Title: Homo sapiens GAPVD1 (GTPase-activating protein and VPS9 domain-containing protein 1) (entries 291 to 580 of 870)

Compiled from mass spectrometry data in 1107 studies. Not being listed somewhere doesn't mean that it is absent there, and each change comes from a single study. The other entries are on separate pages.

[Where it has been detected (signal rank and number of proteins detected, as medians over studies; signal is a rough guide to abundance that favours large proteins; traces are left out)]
pluripotent stem cells [#1700 of 5600 (1 study)]
OE33 cells [#1700 of 5500 (1 study)]
adrenal gland [#1900 of 6900 (2 studies, 1300 to 2500)]
NCI-H838 cells [#1300 of 3100 (1 study)]
dermal lymphatic endothelial cells [#1600 of 4600 (1 study)]
brain endothelial cells [#2100 of 8500 (1 study)]
aortic endothelial cells [#2100 of 8600 (1 study)]
liver endothelial cells [#2100 of 8400 (1 study)]
blood neutrophils [#1500 of 4000 (7 studies, 620 to 1700)]
blood outgrowth endothelial cells [#2100 of 8300 (1 study)]
prefrontal cortex [#2200 of 8500 (1 study)]
MCF10A cells [#1800 of 5600 (9 studies, middle half 840 to 2000)]
lung endothelial cells [#2200 of 8500 (1 study)]
mesenchymal stem cells [#1900 of 6300 (3 studies, 1400 to 4200)]
B-ALL cells [#1000 of 1800 (1 study)]
HPAC cells [#1800 of 6100 (1 study)]
Hs 578T cells [#1800 of 5600 (2 studies, 1100 to 2400)]
SH-SY5Y cells [#2000 of 7500 (13 studies, middle half 1700 to 2400)]
NCI-H292 cells [#1800 of 6000 (1 study)]
HFFF-TERT fibroblasts (Homo sapiens with Vaccinia virus) [#2000 of 6900 (2 studies, 1500 to 2400)]
HT-1080 cells [#1700 of 5000 (5 studies, 940 to 2500)]
HFFF-TERT fibroblasts [#2000 of 6900 (2 studies, 1500 to 2400)]
iPSC-derived myoblasts [#1800 of 5700 (1 study)]
SW620 cells [#1900 of 6700 (4 studies, 1700 to 2500)]
brain microvascular endothelial cells [#1700 of 4900 (5 studies, 1600 to 1900)]
Huh1 cells [#1800 of 5900 (2 studies, 900 to 2700)]
TIG-3 cells [#1900 of 6700 (1 study)]
bronchial epithelial cells [#1600 of 4600 (2 studies, 1400 to 1800)]
enteroids [#1900 of 6300 (1 study)]
AML cells [#1800 of 5800 (4 studies, 1000 to 3900)]
kidney endothelial cells [#2200 of 8500 (1 study)]
LS174T cells [#1700 of 4700 (2 studies, 1500 to 1800)]
HFFF2 cells (Homo sapiens with Human betaherpesvirus 5) [#2000 of 6800 (1 study)]
BxPC-3 cells [#1400 of 3300 (3 studies, 1400 to 1600)]
cultured adipocytes [#1900 of 6000 (1 study)]
WPMY-1 cells [#1300 of 3100 (1 study)]
U2OS cells [#2000 of 6700 (12 studies, middle half 1900 to 2100)]
myocardium [#1900 of 6000 (1 study)]
LUHMES cells [#1700 of 4700 (2 studies, 1400 to 2000)]
induced pluripotent stem cells [#2100 of 7700 (15 studies, middle half 1600 to 2300)]
keratinocytes [#1600 of 4100 (6 studies, 850 to 2300)]
medulloblastoma [#2100 of 7700 (2 studies, 1500 to 2800)]
WaGa cells (Homo sapiens with Merkel cell polyomavirus) [#1600 of 4200 (1 study)]
H1792 cells [#1300 of 2900 (1 study)]
cardiac endothelial cells [#2300 of 8400 (1 study)]
retinal pigment epithelium [#2100 of 7100 (1 study)]
CD8+ CAR-T cells [#2000 of 6400 (1 study)]
KM12C cells [#2000 of 6800 (1 study)]
HFF-1 cells [#2100 of 7200 (2 studies, 2000 to 2200)]
HEK293T cells (Homo sapiens with Severe acute respiratory syndrome coronavirus 2) [#1800 of 5200 (1 study)]
intrahepatic cholangiocarcinoma cell lines [#1300 of 2700 (1 study)]
dermal fibroblasts [#1900 of 5700 (9 studies, middle half 1700 to 2100)]
SK-N-SH cells (Homo sapiens with Severe acute respiratory syndrome coronavirus 2) [#1700 of 4600 (1 study)]
HUVEC-CS cells [#1900 of 5900 (1 study)]
pericytes [#2000 of 6500 (1 study)]
MelJuSo cells [#1800 of 5000 (2 studies, 1500 to 2000)]
JSQ-3 cells [#1400 of 3300 (1 study)]
LNCaP cells [#2000 of 6100 (6 studies, 1800 to 3700)]
AC16 cells [#2000 of 6500 (2 studies, 1500 to 2600)]
iPS cells [#2100 of 7100 (2 studies, 2100 to 2200)]
A549 cells (Homo sapiens with Influenza A virus) [#2100 of 7100 (4 studies, 1700 to 2900)]
EGI-1 cells [#1900 of 5800 (1 study)]
A549-ACE2 cells [#1900 of 5700 (3 studies, 1100 to 2800)]
occipital artery [#1600 of 4200 (1 study)]
OVCAR-3 cells [#2400 of 8700 (2 studies, 1700 to 3000)]
liver spheroids [#2000 of 5900 (1 study)]
KM12 cells [#1900 of 5500 (2 studies, 1500 to 2300)]
MKL-1 cells (Homo sapiens with Merkel cell polyomavirus) [#1600 of 3900 (1 study)]
endothelial colony forming cells [#2300 of 8300 (1 study)]
esophagus [#2000 of 5900 (2 studies, 1900 to 2100)]
bladder cancer cell lines [#1800 of 4900 (1 study)]
THP-1 cells (Homo sapiens with Mycobacterium marinum) [#1400 of 3100 (1 study)]
DLD-1 cells [#1700 of 4200 (8 studies, middle half 1400 to 2200)]
pancreatic stellate cells [#1700 of 4200 (1 study)]
LN-229 cells [#1400 of 2900 (1 study)]
HD-MB03 cells [#1700 of 4300 (2 studies, 920 to 2500)]
urothelial tumor cells [#1600 of 3700 (1 study)]
ECRF24 cells [#1500 of 3300 (1 study)]
colon organoids [#1900 of 5400 (2 studies, 1100 to 2700)]
ABC-1 cells [#1500 of 3300 (1 study)]
CaOV3 cells [#1800 of 5000 (1 study)]
pericytes (Homo sapiens with Severe acute respiratory syndrome coronavirus 2) [#2100 of 6500 (1 study)]
pericytes (Homo sapiens with Human immunodeficiency virus 1 with Severe acute respiratory syndrome coronavirus 2) [#2100 of 6500 (1 study)]
myoblasts [#1500 of 3400 (1 study)]
hESC-derived organoids [#2200 of 7200 (1 study)]
A549 cells [#2100 of 6500 (24 studies, middle half 1800 to 2400)]
SKOV3-IP1 cells [#2100 of 6300 (1 study)]
SK-OV-3 cells [#1700 of 4400 (4 studies, 1600 to 2200)]
ocular surface [#1000 of 1600 (1 study)]
brain [#1800 of 4900 (4 studies, 1100 to 2100)]
vertebra [#2000 of 5700 (1 study)]
dental pulp stem cells [#1700 of 4400 (1 study)]
tumor [#2100 of 6200 (1 study)]
temporal artery [#1700 of 4200 (1 study)]
cerebral organoids [#2100 of 6100 (6 studies, 1700 to 2300)]
bone marrow stromal stem cells [#1600 of 3700 (1 study)]
cerebral cortex [#2000 of 5500 (5 studies, 1500 to 2100)]
skull [#1700 of 4200 (2 studies, 1700 to 1800)]
bone marrow mesenchymal stromal cells [#2000 of 5800 (1 study)]
SW48 cells [#1600 of 3400 (1 study)]
22Rv1 cells [#1900 of 5200 (7 studies, 980 to 2600)]
CD4+ T cells [#2400 of 7700 (2 studies, 1200 to 3500)]
lung tumor [#2000 of 5700 (4 studies, 1600 to 3600)]
NCI-H2030 cells [#2100 of 6200 (1 study)]
iPSC-derived midbrain progenitor cells [#2200 of 6700 (1 study)]
LPS141 cells [#2200 of 6600 (1 study)]
BT12 cells [#1300 of 2400 (1 study)]
intermediate monocytes [#1700 of 4100 (1 study)]
skin [#1900 of 5000 (4 studies, 1300 to 2900)]
meibomian gland carcinoma cells [#1700 of 3800 (1 study)]
activated CD4+ T cells [#1600 of 3400 (1 study)]
substantia nigra [#1900 of 5000 (2 studies, 1400 to 2500)]
Purkinje cells [#1600 of 3400 (1 study)]
neuroblastoma cells [#1700 of 3800 (1 study)]
iPSC-derived astrocytes [#2300 of 6800 (4 studies, 1300 to 3400)]
bone marrow plasma cells [#2100 of 5900 (1 study)]
MOLT-16 cells [#1600 of 3400 (1 study)]
white matter [#1700 of 3600 (3 studies, 1500 to 1700)]
thrombus [#1300 of 2300 (1 study)]
cardiac microtissue [#1600 of 3300 (1 study)]
hippocampus [#1800 of 4200 (3 studies, 1000 to 1900)]
SeAx cells [#1600 of 3500 (1 study)]
oral squamous cell carcinoma [#1900 of 4600 (1 study)]
RPE1 cells [#1900 of 4600 (3 studies, 1800 to 2100)]
dentate gyrus [#1900 of 4900 (1 study)]
low-density neutrophils [#1600 of 3200 (1 study)]
AML blasts [#2100 of 5800 (2 studies, 1900 to 2400)]
IMR-90 cells [#2400 of 7500 (1 study)]
HEL cells [#2100 of 5500 (1 study)]
gingival crevicular fluid (Homo sapiens with microbial community) [#1400 of 2500 (1 study)]
LGG275 astrocytoma cells [#2000 of 5300 (1 study)]
HepG2 cells [#2200 of 6000 (20 studies, middle half 1900 to 2600)]
renal proximal tubular epithelial cells [#2400 of 7500 (1 study)]
pancreatic stroma [#2100 of 5300 (1 study)]
SD-1 cells [#2100 of 5700 (1 study)]
OPM-2 cells [#2500 of 8100 (1 study)]
iPSC-derived macrophages [#1900 of 4500 (4 studies, 1300 to 2400)]
foreskin fibroblasts [#2400 of 7200 (1 study)]
skin organoid epidermis [#2400 of 7100 (1 study)]
HCT-15 cells [#2200 of 5900 (2 studies, 960 to 3400)]
granulosa cells [#2000 of 5200 (2 studies, 2000 to 2100)]
breast tumor [#2000 of 4700 (4 studies, 1600 to 3100)]
PC-3 cells [#2300 of 6600 (8 studies, middle half 1800 to 2700)]
Ramos cells [#2100 of 5500 (4 studies, 1400 to 2300)]
AGS cells [#2100 of 5300 (3 studies, 1500 to 2100)]
gastric cancer cell lines [#2500 of 7500 (1 study)]
Hep3B2.1-7 cells [#2300 of 6600 (1 study)]
honeycomb cyst airway [#1700 of 3500 (1 study)]
SW1463 cells [#2600 of 8600 (1 study)]
temporal cortex [#2000 of 4800 (2 studies, 1600 to 2400)]
acute myeloid leukemia cells [#1900 of 4300 (1 study)]
triple-negative breast cancer cells [#1400 of 2300 (1 study)]
A431 cells [#2500 of 7900 (3 studies, 1800 to 3900)]
PeTa cells [#1700 of 3700 (1 study)]
intestinal epithelial cell monolayers [#2100 of 5500 (1 study)]
exocrine pancreas parenchyma [#2200 of 5900 (1 study)]
myoblasts (Homo sapiens with Zika virus) [#1600 of 3300 (1 study)]
microglia [#2400 of 7200 (1 study)]
differentiated neural progenitor cells [#2200 of 5900 (1 study)]
iPSC-derived cardiac cells [#2400 of 6800 (1 study)]
patient-derived tumoroids [#2400 of 6600 (1 study)]
metastatic pancreatic ductal adenocarcinoma tumor [#2400 of 7000 (1 study)]
stem cell-derived cardiomyocyte aggregates [#1800 of 4000 (1 study)]
LOUCY cells [#1800 of 3600 (1 study)]
pancreatic duct-like organoids [#2100 of 5200 (2 studies)]
glioblastoma tumor [#1600 of 3100 (1 study)]
Calu-3 cells (Homo sapiens with Severe acute respiratory syndrome coronavirus 2) [#2500 of 7400 (4 studies, 1400 to 3400)]
pancreatic tumor [#2600 of 8200 (2 studies, 2500 to 2800)]
renal proximal tubular epithelial cells (Homo sapiens with BK polyomavirus) [#2500 of 7500 (1 study)]
intestine [#1500 of 2600 (1 study)]
cardiac organoids [#2100 of 5200 (2 studies, 1800 to 2500)]
kidney tubules [#2100 of 5000 (1 study)]
skeletal muscle [#2000 of 4700 (3 studies, 1800 to 2200)]
imBMEP-A cells [#1800 of 3500 (1 study)]
PL45 cells [#1500 of 2500 (1 study)]
NCI-H1650 cells [#1700 of 3300 (1 study)]
LP-1 cells [#2700 of 8100 (1 study)]
HFF-1 cells (Homo sapiens with Human betaherpesvirus 5) [#2100 of 5100 (1 study)]
adipocytes [#1800 of 3700 (2 studies, 1000 to 2600)]
ME-1 cells [#2300 of 5800 (1 study)]
HFFF-TERT fibroblasts (Homo sapiens with human cytomegalovirus) [#2300 of 5800 (1 study)]
coronary artery endothelial cells [#2100 of 4800 (2 studies, 2000 to 2100)]
neutrophils [#1700 of 3100 (4 studies, 1600 to 2800)]
TT cells [#2700 of 8100 (1 study)]
kidney [#2200 of 5400 (2 studies, 1600 to 2900)]
peripheral blood leukemia cells [#2300 of 5600 (3 studies, 2200 to 2500)]
MM.1S cells [#2300 of 5900 (7 studies, 210 to 2500)]
iPSC-derived cardiomyocytes [#2300 of 6100 (6 studies, 1400 to 3300)]
memory T cells [#2200 of 5500 (1 study)]
limbal epithelial stem cells [#1900 of 4100 (1 study)]
astrocytes (Homo sapiens with Severe acute respiratory syndrome coronavirus 2) [#2300 of 5600 (1 study)]
VM-Cub-1 cells [#1500 of 2400 (1 study)]
KARPAS-45 cells [#1800 of 3400 (1 study)]
HMC3 cells [#2700 of 8100 (2 studies, 2200 to 3300)]
articular chondrocytes [#2600 of 7200 (1 study)]
mammary xenograft tumor (Homo sapiens with Mus musculus) [#2700 of 8100 (1 study)]
HPB-ALL cells [#1700 of 3200 (1 study)]
T cells [#1900 of 4000 (5 studies, 1900 to 2400)]
CD4+CCR6+ T cells [#2200 of 5000 (1 study)]
CCRF-CEM cells [#1900 of 3600 (1 study)]
kidney cortex [#2400 of 6200 (1 study)]
epidermis [#1400 of 2100 (2 studies, 1300 to 1500)]
iPSC-derived dopaminergic neurons [#2900 of 8800 (1 study)]
UM-UC-3 cells [#2200 of 5200 (1 study)]
heart left ventricle [#2500 of 6800 (2 studies, 1800 to 3300)]
tonsil [#2200 of 5000 (1 study)]
SUP-T1 cells [#1700 of 3100 (1 study)]
ALL-SIL cells [#1800 of 3300 (1 study)]
colon goblet cells [#2600 of 6800 (1 study)]
H226 cells [#1700 of 3100 (1 study)]
peripheral blood AML blasts [#2300 of 5500 (1 study)]
induced regulatory T cells [#1800 of 3500 (1 study)]
skeletal muscle myotubes [#1800 of 3400 (2 studies, 1200 to 2500)]
fibroblasts [#2600 of 7000 (4 studies, 1200 to 3100)]
H9 embryonic stem cells [#2100 of 4600 (1 study)]
breast [#2500 of 6600 (2 studies, 2300 to 2800)]
pluripotent stem cell-derived neurons [#2000 of 4100 (1 study)]
coronary artery smooth muscle cells [#1900 of 3600 (2 studies)]
synovial fibroblasts [#2400 of 6000 (1 study)]
Hs 766T cells [#1600 of 2700 (1 study)]
JHOC-5 cells [#2600 of 6900 (2 studies, 2100 to 3200)]
naive T cells [#2300 of 5400 (1 study)]
SK-MEL-239 cells [#2200 of 4700 (1 study)]
ovarian tumor [#2700 of 7300 (3 studies, 2200 to 3100)]
ChiPS4 cells [#2000 of 3900 (1 study)]
astrocytes (Homo sapiens with Human immunodeficiency virus 1 with Severe acute respiratory syndrome coronavirus 2) [#2400 of 5600 (1 study)]
diffuse intrinsic pontine glioma cells [#1600 of 2600 (1 study)]
Patu-T cells [#1700 of 2800 (1 study)]
Caki-2 cells [#1800 of 3300 (1 study)]
lung [#2400 of 5800 (5 studies, 1200 to 2700)]
LNCaP AI cells [#2600 of 6700 (1 study)]
olfactory bulb [#1900 of 3300 (1 study)]
differentiated neurons [#1800 of 3200 (1 study)]
monocyte-derived macrophages [#2400 of 5700 (6 studies, 1400 to 4100)]
NT2-D1 cells [#2200 of 4800 (1 study)]
meninges [#1800 of 3100 (1 study)]
P12-ICHIKAWA cells [#1900 of 3300 (1 study)]
embryoid bodies [#2800 of 7200 (1 study)]
sensorimotor cortex [#1900 of 3200 (1 study)]
NUGC cells [#1600 of 2200 (1 study)]
Huh7 xenograft tumor (Homo sapiens with Mus musculus) [#2200 of 4400 (1 study)]
2-cell embryo [#2600 of 6100 (1 study)]
umbilical vein endothelial cells [#2500 of 5600 (4 studies, 1500 to 2800)]
middle temporal gyrus [#1900 of 3200 (1 study)]
KYSE-270 cells [#3000 of 8300 (1 study)]
luminal progenitor cells [#2500 of 5800 (1 study)]
EBC-1 cells [#2800 of 7100 (1 study)]
KMS-34 cells [#2300 of 4700 (1 study)]
spleen [#1900 of 3200 (1 study)]
skin fibroblasts [#2200 of 4400 (5 studies, 1300 to 2800)]
Burkitt lymphoma tumor [#2300 of 4900 (1 study)]
pancreatic islets [#2400 of 5200 (2 studies, 2200 to 2700)]
PC-3 and PC-3M cells [#1700 of 2600 (1 study)]
NLF cells [#2000 of 3600 (1 study)]
BeWo b30 cells [#2100 of 4000 (1 study)]
colon mucosa [#2400 of 4900 (1 study)]
liver metastasis [#2900 of 7000 (1 study)]
telencephalic organoids [#2600 of 5900 (1 study)]
H4 cells [#2500 of 5100 (1 study)]
thyroid gland [#2200 of 4100 (2 studies)]
jejunal enteroids [#2800 of 6700 (1 study)]
neural stem cells [#3200 of 8400 (2 studies, 3000 to 3300)]
KCNR cells [#3200 of 8700 (1 study)]
sonicate fluid [#1800 of 2700 (1 study)]
OV231 cells [#2900 of 7200 (1 study)]
HMEC-1 cells [#2000 of 3300 (1 study)]
HLE-B3 cells [#2400 of 4600 (1 study)]
neuroepithelial stem cells [#2000 of 3200 (1 study)]
NCI-H23 cells [#2700 of 6100 (2 studies, 1900 to 3500)]
patient-derived glioblastoma cells [#2200 of 4100 (1 study)]
nasal mucosa [#2200 of 4000 (1 study)]
subcutaneous adipose tissue [#2400 of 4800 (2 studies, 2000 to 2800)]
SNU-387 cells [#2800 of 6300 (2 studies, 2600 to 2900)]
leukemic stem/progenitor cells [#3100 of 7800 (1 study)]
HCC1937 cells [#2200 of 4100 (1 study)]
SK-N-BE(2)-C cells [#2400 of 4700 (1 study)]
germinal vesicle oocytes [#2700 of 6000 (1 study)]
HSB-2 cells [#2000 of 3300 (1 study)]
MAST109 cells [#3300 of 8700 (1 study)]
trophectoderm stem cells [#1900 of 3000 (1 study)]
prostate cancer cells [#3200 of 8400 (2 studies, 2800 to 3700)]
head and neck squamous cell carcinoma tumor [#3400 of 9200 (1 study)]
A549 cells (Homo sapiens with Severe acute respiratory syndrome coronavirus 2) [#2300 of 4100 (4 studies, 1800 to 2400)]
HGEK-16 gingival keratinocytes (Homo sapiens with Aggregatibacter aphrophilus) [#2100 of 3300 (1 study)]
pancreas [#2800 of 6200 (3 studies, 2500 to 3100)]
HGEK-16 gingival keratinocytes (Homo sapiens with Aggregatibacter actinomycetemcomitans) [#2100 of 3300 (1 study)]
hepatocyte spheroids [#2000 of 3200 (1 study)]
KGN cells [#2300 of 4100 (3 studies, 1600 to 2500)]
ACHN cells [#2100 of 3400 (1 study)]
frontal cortex [#2600 of 5300 (2 studies, 2000 to 3200)]